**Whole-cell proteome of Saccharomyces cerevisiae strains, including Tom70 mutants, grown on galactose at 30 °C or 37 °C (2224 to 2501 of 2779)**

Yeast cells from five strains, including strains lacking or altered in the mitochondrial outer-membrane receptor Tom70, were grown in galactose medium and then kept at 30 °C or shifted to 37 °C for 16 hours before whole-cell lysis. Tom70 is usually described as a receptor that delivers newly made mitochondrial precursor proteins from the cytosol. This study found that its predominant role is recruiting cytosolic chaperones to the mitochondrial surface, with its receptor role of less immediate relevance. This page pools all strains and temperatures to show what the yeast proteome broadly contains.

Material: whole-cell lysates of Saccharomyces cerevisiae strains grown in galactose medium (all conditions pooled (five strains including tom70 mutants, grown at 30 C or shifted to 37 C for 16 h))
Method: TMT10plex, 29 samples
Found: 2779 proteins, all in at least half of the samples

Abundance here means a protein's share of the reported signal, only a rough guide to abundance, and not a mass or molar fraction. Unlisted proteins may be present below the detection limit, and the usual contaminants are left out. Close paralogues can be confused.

Rank,Gene name,Protein id,Name,Share (ppm),Detected in
2224,AXL2,P38928,Axial budding pattern protein 2,49,29/29
2225,CAT8,P39113,Regulatory protein CAT8,49,29/29
2226,IBA57,P47158,"Iron-sulfur cluster assembly factor IBA57, mitochondrial",49,29/29
2227,STF2,P16965,ATPase-stabilizing factor 15 kDa protein,48,20/29
2228,HMG2,P12684,3-hydroxy-3-methylglutaryl-coenzyme A reductase 2,48,29/29
2229,MET10,P39692,Sulfite reductase [NADPH] flavoprotein component,48,29/29
2230,SEM1,O94742,26S proteasome complex subunit SEM1,48,29/29
2231,INO80,P53115,Chromatin-remodeling ATPase INO80,48,29/29
2232,THO2,P53552,THO complex subunit 2,48,29/29
2233,YAF9,P53930,Protein AF-9 homolog,48,29/29
2234,SEC2,P17065,Rab guanine nucleotide exchange factor SEC2,47,29/29
2235,DOM34,P33309,Protein DOM34,47,29/29
2236,SGM1,P47166,Protein SGM1,47,19/29
2237,MNL2,Q12205,Putative endoplasmic reticulum mannosidase MNL2,47,29/29
2238,EFG1,Q3E705,rRNA-processing protein EFG1,47,29/29
2239,ASF1,P32447,Histone chaperone ASF1,47,29/29
2240,FMP45,Q07651,SUR7 family protein FMP45,47,29/29
2241,IRC21,Q04772,Increased recombination centers protein 21,47,29/29
2242,KTR6,P54070,Mannosyltransferase KTR6,46,19/29
2243,VPS24,P36095,Vacuolar protein-sorting-associated protein 24,46,29/29
2244,YSC83,P32792,UPF0744 protein YSC83,46,19/29
2245,BOI2,P39969,BEM1-interacting protein 2,46,29/29
2246,RPL42B/RPL42A,P0CX28,Large ribosomal subunit protein eL42B,46,29/29
2247,MRPS16,Q02608,Small ribosomal subunit protein bS16m,46,29/29
2248,RNT1,Q02555,Ribonuclease 3,45,29/29
2249,AST1/YBL068W-A,P35183,Protein AST1,45,19/29
2250,YPR114W,Q06107,Uncharacterized TLC domain-containing protein YPR114W,45,29/29
2251,RPC25,P35718,DNA-directed RNA polymerase III subunit RPC8,45,20/29
2252,SMD3,P43321,Small nuclear ribonucleoprotein Sm D3,45,29/29
2253,GON7,P46984,EKC/KEOPS complex subunit GON7,45,19/29
2254,GPC1,P48236,Glycerophosphocholine acyltransferase 1,45,29/29
2255,YLR361C-A,Q3E795,Uncharacterized protein YLR361C-A,45,29/29
2256,SEC10,Q06245,Exocyst complex component SEC10,45,29/29
2257,PAH1,P32567,Phosphatidic acid phosphohydrolase 1,45,29/29
2258,KCC4,P25389,Probable serine/threonine-protein kinase KCC4,45,29/29
2259,ERR3/ERR2/ERR1,P42222,Enolase-related protein 3,45,19/29
2260,MCM2,P29469,DNA replication licensing factor MCM2,45,19/29
2261,ARA2,Q04212,D-arabinose 1-dehydrogenase,45,20/29
2262,BUL1,P48524,Ubiquitin ligase-binding protein BUL1,45,29/29
2263,SCO2,P38072,"Protein SCO2, mitochondrial",45,29/29
2264,GTT3,P39996,Glutathione transferase 3,44,29/29
2265,TFB1,P32776,General transcription and DNA repair factor IIH subunit TFB1,44,29/29
2266,CIA1,Q05583,Cytosolic iron-sulfur protein assembly protein 1,44,29/29
2267,YLR287C,Q05881,Uncharacterized protein YLR287C,44,20/29
2268,PRK1,P40494,Actin-regulating kinase PRK1,44,29/29
2269,SUA5,P32579,Threonylcarbamoyl-AMP synthase,44,20/29
2270,POL31,P46957,DNA polymerase delta small subunit,44,29/29
2271,ELC1,Q03071,Elongin-C,44,20/29
2272,COG3,P40094,Conserved oligomeric Golgi complex subunit 3,43,20/29
2273,LSM3,P57743,LSM complex subunit LSM3,43,29/29
2274,KSP1,P38691,Serine/threonine-protein kinase KSP1,43,29/29
2275,SEG2,P34250,Eisosome protein SEG2,43,19/29
2276,TAH11,P47112,Cell division cycle protein CDT1,43,29/29
2277,GDE1,Q02979,Glycerophosphocholine phosphodiesterase GDE1,43,29/29
2278,SGD1,Q06132,Suppressor of glycerol defect protein 1,43,19/29
2279,TVP18,Q04767,Golgi apparatus membrane protein TVP18,43,29/29
2280,RSC30,P38781,Chromatin structure-remodeling complex protein RSC30,43,29/29
2281,RSM22,P36056,"Ribosome assembly protein RSM22, mitochondrial",43,29/29
2282,SHE2,P36068,SWI5-dependent HO expression protein 2,43,29/29
2283,TRS120,Q04183,Trafficking protein particle complex II-specific subunit 120,43,19/29
2284,MRL1,Q06815,Mannose 6-phosphate receptor-like protein 1,43,20/29
2285,LSM5,P40089,LSM complex subunit LSM5,43,29/29
2286,RTK1,Q12100,Probable serine/threonine-protein kinase RTK1,43,20/29
2287,CBK1,P53894,Serine/threonine-protein kinase CBK1,42,29/29
2288,DGK1,Q12382,CTP-dependent diacylglycerol kinase 1,42,29/29
2289,HAT1,Q12341,Histone acetyltransferase type B catalytic subunit,42,20/29
2290,ARP8,Q12386,Actin-like protein ARP8,42,19/29
2291,OM14,P38325,Mitochondrial outer membrane protein OM14,42,29/29
2292,RUB1,Q03919,NEDD8-like protein RUB1,42,29/29
2293,SNC1,P31109,Synaptobrevin homolog 1,42,29/29
2294,BIO4,P53630,Dethiobiotin synthetase,42,19/29
2295,SKI8,Q02793,Antiviral protein SKI8,42,20/29
2296,SIF2,P38262,SIR4-interacting protein SIF2,42,29/29
2297,AIM6,Q07716,Altered inheritance of mitochondria protein 6,41,29/29
2298,CGR1,P53188,rRNA-processing protein CGR1,41,19/29
2299,APL6,P46682,AP-3 complex subunit beta,41,19/29
2300,SDA1,P53313,Protein SDA1,41,20/29
2301,MAM3,Q12296,Protein MAM3,41,29/29
2302,ANT1,Q06497,Peroxisomal adenine nucleotide transporter 1,41,29/29
2303,PSK1,P31374,Serine/threonine-protein kinase PSK1,41,29/29
2304,RIM2,P38127,Mitochondrial pyrimidine nucleotide transporter RIM2,41,19/29
2305,MSS2,P40990,"Protein MSS2, mitochondrial",41,19/29
2306,RRP46,P53256,Exosome complex component RRP46,41,19/29
2307,CAB5,Q03941,Dephospho-CoA kinase CAB5,41,29/29
2308,AVL9,Q12500,Late secretory pathway protein AVL9,41,20/29
2309,KRE5,P22023,Killer toxin-resistance protein 5,41,29/29
2310,YGL242C,P53066,Ankyrin repeat-containing protein YGL242C,40,29/29
2311,MHR1,Q06630,Large ribosomal subunit protein mL67,40,19/29
2312,SUR7,P54003,Protein SUR7,40,29/29
2313,PAN2,P53010,PAN2-PAN3 deadenylation complex catalytic subunit PAN2,40,29/29
2314,NEO1,P40527,Phospholipid-transporting ATPase NEO1,40,19/29
2315,PSY4,P38193,Serine/threonine-protein phosphatase 4 regulatory subunit 2,40,20/29
2316,SPC42,P36094,Spindle pole body component SPC42,40,29/29
2317,SGF73,P53165,SAGA complex subunit SGF73,40,19/29
2318,SLS1,P42900,"Sigma-like sequence protein 1, mitochondrial",40,20/29
2319,MOT1,P32333,TATA-binding protein-associated factor MOT1,40,29/29
2320,GRX7,P38068,Monothiol glutaredoxin-7,40,19/29
2321,RRP4,P38792,Exosome complex component RRP4,40,20/29
2322,RRP1,P35178,Ribosomal RNA-processing protein 1,40,20/29
2323,VRG4,P40107,GDP-mannose transporter 1,40,29/29
2324,UBX5,Q06682,UBX domain-containing protein 5,40,29/29
2325,MTQ2,Q03920,eRF1 methyltransferase catalytic subunit MTQ2,39,29/29
2326,YLR326W,Q06170,Uncharacterized membrane protein YLR326W,39,19/29
2327,YOR020W-A,Q3E824,Uncharacterized protein YOR020W-A,39,20/29
2328,YCR043C,P25361,Uncharacterized protein YCR043C,39,20/29
2329,FET3,P38993,Iron transport multicopper oxidase FET3,39,20/29
2330,GPI16,P38875,GPI transamidase component GPI16,39,29/29
2331,HRR25,P29295,Casein kinase I homolog HRR25,39,29/29
2332,PFF1,P38244,Vacuolar membrane protease,39,19/29
2333,NOC4,Q06512,Nucleolar complex protein 4,39,20/29
2334,YLR419W,Q06698,Putative ATP-dependent RNA helicase YLR419W,39,29/29
2335,SCM4,P32564,Protein SCM4,39,20/29
2336,MRPL51,Q06090,Large ribosomal subunit protein mL43,39,29/29
2337,VPS33,P20795,Vacuolar protein sorting-associated protein 33,39,29/29
2338,PNG1,Q02890,Peptide-N(4)-(N-acetyl-beta-glucosaminyl)asparagine amidase,39,19/29
2339,TAF6,P53040,SAGA complex/transcription factor TFIID complex subunit TAF6,39,19/29
2340,RPC34,P32910,DNA-directed RNA polymerase III subunit RPC6,38,29/29
2341,SDC1,Q03323,COMPASS component SDC1,38,20/29
2342,YLR363W-A,Q3E747,Uncharacterized protein YLR363W-A,38,29/29
2343,UTP11,P34247,U3 small nucleolar RNA-associated protein 11,38,29/29
2344,YHR033W,P38690,Uncharacterized protein YHR033W,38,29/29
2345,DNF2,Q12675,Phospholipid-transporting ATPase DNF2,38,29/29
2346,DGA1,Q08650,Diacylglycerol O-acyltransferase 1,38,20/29
2347,ELO2,P25358,Fatty acid elongase 2,38,29/29
2348,PSR2,Q07949,Probable phosphatase PSR2,38,29/29
2349,COX11,P19516,"Cytochrome c oxidase assembly protein COX11, mitochondrial",38,20/29
2350,TMN3,P40071,Transmembrane 9 superfamily member 3,38,19/29
2351,CYR1,P08678,Adenylate cyclase,38,29/29
2352,CPR2,P23285,Peptidyl-prolyl cis-trans isomerase B,38,19/29
2353,SRC1,Q03707,Inner nuclear membrane protein SRC1,37,29/29
2354,PDE2,P06776,"3',5'-cyclic-nucleotide phosphodiesterase 2",37,19/29
2355,SEC6,P32844,Exocyst complex component SEC6,37,19/29
2356,YOR111W,Q99210,dTTP/UTP pyrophosphatase,37,29/29
2357,LAG2,Q92325,Cullin-associated NEDD8-dissociated protein 1 homolog,36,29/29
2358,UTP25,P40498,U3 small nucleolar RNA-associated protein 25,36,29/29
2359,PIH1,P38768,Protein interacting with Hsp90 1,36,19/29
2360,RRP17,Q04031,Ribosomal RNA-processing protein 17,36,29/29
2361,HAL5,P38970,Serine/threonine-protein kinase HAL5,36,29/29
2362,STT4,P37297,Phosphatidylinositol 4-kinase STT4,35,19/29
2363,HER1,Q12276,HMG2-induced ER-remodeling protein 1,35,20/29
2364,MRPL39,P36533,Large ribosomal subunit protein bL33m,35,29/29
2365,POL1,P13382,DNA polymerase alpha catalytic subunit A,35,29/29
2366,TFA1,P36100,Transcription initiation factor IIE subunit alpha,35,29/29
2367,STE18,P18852,Guanine nucleotide-binding protein subunit gamma,35,29/29
2368,POM34,Q12445,Nucleoporin POM34,35,29/29
2369,SWC5,P38326,SWR1-complex protein 5,35,19/29
2370,ZPS1,Q12512,Protein ZPS1,35,19/29
2371,RRP7,P25368,Ribosomal RNA-processing protein 7,35,20/29
2372,RAD7,P06779,DNA repair protein RAD7,35,29/29
2373,ERP5,P38819,Protein ERP5,35,29/29
2374,GCN5,Q03330,Histone acetyltransferase GCN5,35,19/29
2375,EAF3,Q12432,Chromatin modification-related protein EAF3,34,19/29
2376,CBP2,P03874,Cytochrome B pre-mRNA-processing protein 2,34,20/29
2377,SHY1,P53266,Cytochrome oxidase assembly protein SHY1,34,20/29
2378,ALG8,P40351,"Dolichyl pyrophosphate Glc1Man9GlcNAc2 alpha-1,3-glucosyltransferase",34,19/29
2379,YHR045W,P38775,Putative uncharacterized protein YHR045W,34,29/29
2380,YPK9,Q12697,Vacuolar cation-transporting ATPase YPK9,34,20/29
2381,SIW14,P53965,Inositol diphosphatase SIW14,34,19/29
2382,IES6,P32617,Chromatin-remodeling complex subunit IES6,34,29/29
2383,SAP185,P40856,SIT4-associating protein SAP185,34,20/29
2384,ATG40,Q99325,Autophagy-related protein 40,34,20/29
2385,RAV1,P47104,Regulator of V-ATPase in vacuolar membrane protein 1,33,19/29
2386,RGA2,Q06407,Rho-type GTPase-activating protein 2,33,29/29
2387,GAA1,P39012,GPI transamidase component GAA1,33,20/29
2388,SAM35,P14693,Sorting assembly machinery 35 kDa subunit,33,29/29
2389,YAH1,Q12184,"Adrenodoxin homolog, mitochondrial",33,19/29
2390,RSM24,Q03976,Small ribosomal subunit protein mS35,33,29/29
2391,MRN1,Q08925,RNA-binding protein MRN1,33,29/29
2392,AIM46,P38885,"Altered inheritance of mitochondria protein 46, mitochondrial",33,29/29
2393,RDH54,P38086,DNA repair and recombination protein RDH54,33,29/29
2394,LAS17,Q12446,Proline-rich protein LAS17,33,19/29
2395,YFH7,P43591,ATP-dependent kinase YFH7,33,29/29
2396,SSF2,Q12153,Ribosome biogenesis protein SSF2,33,19/29
2397,ALR1/ALR2,Q08269,Magnesium transporter ALR1,33,29/29
2398,CLP1,Q08685,mRNA cleavage and polyadenylation factor CLP1,33,19/29
2399,MEF2,P39677,"Ribosome-releasing factor 2, mitochondrial",32,20/29
2400,SLM4,P38247,Protein SLM4,32,29/29
2401,KOG1,P38873,Target of rapamycin complex 1 subunit KOG1,32,20/29
2402,PIB1,Q06651,E3 ubiquitin-protein ligase PIB1,32,29/29
2403,ZIM17,P42844,Mitochondrial protein import protein ZIM17,32,29/29
2404,YDL085C-A,Q3E7B7,SERF-like protein YDL085C-A,32,29/29
2405,YBR071W,P38243,Uncharacterized protein YBR071W,32,29/29
2406,ORM1,P53224,Protein ORM1,32,29/29
2407,RRS1,Q08746,Regulator of ribosome biosynthesis,32,29/29
2408,VRP1,P37370,Verprolin,31,19/29
2409,TSR2,Q06672,Pre-rRNA-processing protein TSR2,31,20/29
2410,COX23,P38824,"Cytochrome c oxidase-assembly factor COX23, mitochondrial",31,20/29
2411,TRM10,Q12400,tRNA (guanine(9)-N1)-methyltransferase,31,19/29
2412,PPH22,P23595,Serine/threonine-protein phosphatase PP2A-2 catalytic subunit,31,19/29
2413,ZRT3,P34240,Zinc-regulated transporter 3,31,19/29
2414,SPC1,P46965,Signal peptidase complex subunit 1,31,29/29
2415,KAP114,P53067,Importin subunit beta-5,31,19/29
2416,SEC5,P89102,Exocyst complex component SEC5,31,29/29
2417,PAN3,P36102,PAN2-PAN3 deadenylation complex subunit PAN3,31,29/29
2418,MTR10,Q99189,mRNA transport regulator MTR10,31,29/29
2419,IAH1,P41734,Isoamyl acetate-hydrolyzing esterase,31,29/29
2420,YPC1,P38298,Alkaline ceramidase YPC1,31,20/29
2421,MET31,Q03081,Transcriptional regulator MET31,31,29/29
2422,SKG1,P36169,Suppressor of lethality of KEX2 GAS1 double null mutant protein 1,31,29/29
2423,NUP49,Q02199,Nucleoporin NUP49/NSP49,30,19/29
2424,SNF12,P53628,Transcription regulatory protein SNF12,30,29/29
2425,COQ11,Q05892,MIOREX complex component 2,30,19/29
2426,TRM44,Q02648,tRNA (uracil-O(2)-)-methyltransferase,30,20/29
2427,MOD5,P07884,tRNA dimethylallyltransferase,30,29/29
2428,YNL040W,P53960,Putative alanyl-tRNA editing protein alaX,30,19/29
2429,MRPL27,P36526,Large ribosomal subunit protein mL41,30,19/29
2430,OYE3,P41816,NADPH dehydrogenase 3,30,29/29
2431,MDL1,P33310,"ATP-dependent permease MDL1, mitochondrial",30,19/29
2432,STE4,P18851,Guanine nucleotide-binding protein subunit beta,30,19/29
2433,BUD21,Q08492,U3 small nucleolar RNA-associated protein 16,30,29/29
2434,GIP2,P40036,GLC7-interacting protein 2,30,20/29
2435,URB2,P47108,Nucleolar pre-ribosomal-associated protein 2,30,29/29
2436,YBL028C,P38202,UPF0642 protein YBL028C,30,29/29
2437,TAF2,P23255,Transcription initiation factor TFIID subunit 2,30,19/29
2438,PEX22,P39718,Peroxisome assembly protein 22,30,19/29
2439,RIB2,Q12362,Bifunctional protein RIB2,30,19/29
2440,NMD2,P38798,Nonsense-mediated mRNA decay protein 2,30,20/29
2441,MRPL16,P38064,Large ribosomal subunit protein uL16m,30,20/29
2442,YDR115W,Q04598,Large ribosomal subunit protein bL34m,30,29/29
2443,SNQ2/PDR18,P32568,Protein SNQ2,29,29/29
2444,MDR1,P53258,GTPase-activating protein GYP2,29,29/29
2445,RQC1,Q05468,Ribosome quality control complex subunit 1,29,29/29
2446,BDP1,P46678,Transcription factor TFIIIB component B'',29,29/29
2447,YPR089W,O13585,Dilute domain-containing protein YPR089W,29,19/29
2448,IOC4,Q04213,ISWI one complex protein 4,29,29/29
2449,SFT1,P43682,Protein transport protein SFT1,29,29/29
2450,HPC2,Q01448,Histone promoter control protein 2,28,20/29
2451,LRO1,P40345,Phospholipid:diacylglycerol acyltransferase,28,19/29
2452,TRS23,Q03784,Trafficking protein particle complex subunit 23,28,29/29
2453,HEF3,P53978,Elongation factor 3B,28,29/29
2454,APS1,P35181,AP-1 complex subunit sigma-1,28,20/29
2455,MIX23,P38162,Mitochondrial intermembrane space cysteine motif-containing protein MIX23,28,29/29
2456,TCO89,Q08921,Target of rapamycin complex 1 subunit TCO89,28,29/29
2457,BAP3,P41815,Valine amino-acid permease,28,20/29
2458,CHS2,P14180,Chitin synthase 2,28,20/29
2459,RAD52,P06778,DNA repair and recombination protein RAD52,28,29/29
2460,YAP1802,P53309,Clathrin coat assembly protein AP180B,28,29/29
2461,LDO45,P40218,Lipid droplet organization protein LDO45,28,20/29
2462,GID7,P25569,GID complex subunit 7,28,29/29
2463,DUO1,P53168,DASH complex subunit DUO1,27,20/29
2464,CYC7,P00045,Cytochrome c isoform 2,27,29/29
2465,PAM17,P36147,"Presequence translocated-associated motor subunit PAM17, mitochondrial",27,19/29
2466,MRPL4,P36517,Large ribosomal subunit protein uL29m,27,20/29
2467,ATG20,Q07528,Autophagy-related protein 20,27,19/29
2468,ESF2,P53743,Pre-rRNA-processing protein ESF2,27,29/29
2469,YMR295C,Q03559,Uncharacterized protein YMR295C,27,29/29
2470,AIM25,P47140,Altered inheritance rate of mitochondria protein 25,27,20/29
2471,CSC1,Q06538,Calcium permeable stress-gated cation channel 1,27,19/29
2472,MET3,P08536,Sulfate adenylyltransferase,27,19/29
2473,BOI1,P38041,BEM1-interacting protein 1,27,29/29
2474,TLG1,Q03322,t-SNARE affecting a late Golgi compartment protein 1,27,29/29
2475,CNM67,P53865,Chaotic nuclear migration protein 67,27,20/29
2476,SMC2,P38989,Structural maintenance of chromosomes protein 2,26,19/29
2477,SWP82,P43554,SWI/SNF global transcription activator complex subunit SWP82,26,20/29
2478,RAD53,P22216,Serine/threonine-protein kinase RAD53,26,19/29
2479,CDC24,P11433,Cell division control protein 24,26,29/29
2480,MBR1,P23493,Mitochondrial biogenesis regulation protein 1,26,19/29
2481,TFA2,P36145,Transcription initiation factor IIE subunit beta,26,19/29
2482,UTP23,Q12339,rRNA-processing protein UTP23,26,20/29
2483,IMO32,P53219,Probable alcohol acetyltransferase,26,19/29
2484,EMP46,Q12396,Protein EMP46,26,19/29
2485,VTS1,Q08831,RNA-binding protein VTS1,26,20/29
2486,MRPL25,P23369,Large ribosomal subunit protein mL59,26,19/29
2487,YPI1,P43587,Type 1 phosphatases regulator YPI1,26,29/29
2488,PHO23,P50947,Transcriptional regulatory protein PHO23,26,29/29
2489,STE20,Q03497,Serine/threonine-protein kinase STE20,25,29/29
2490,PTA1,Q01329,Pre-tRNA-processing protein PTA1,25,20/29
2491,ERP2,P39704,Protein ERP2,25,19/29
2492,DPH2,P32461,2-(3-amino-3-carboxypropyl)histidine synthase subunit 2,25,29/29
2493,LOA1,Q06508,Lysophosphatidic acid:oleoyl-CoA acyltransferase 1,25,20/29
2494,HTL1,Q9URQ5,High temperature lethal protein 1,25,20/29
2495,MVP1,P40959,Sorting nexin MVP1,25,19/29
2496,YPQ1,Q12010,Vacuolar lysine transporter YPQ1,25,19/29
2497,DPP1,Q05521,Diacylglycerol pyrophosphate phosphatase 1,25,29/29
2498,MED6,P38782,Mediator of RNA polymerase II transcription subunit 6,25,19/29
2499,PDR17,P53844,Phosphatidylinositol transfer protein PDR17,25,19/29
2500,BEM3,P32873,GTPase-activating protein BEM3,25,29/29
2501,QCR9,P22289,"Cytochrome b-c1 complex subunit 9, mitochondrial",25,20/29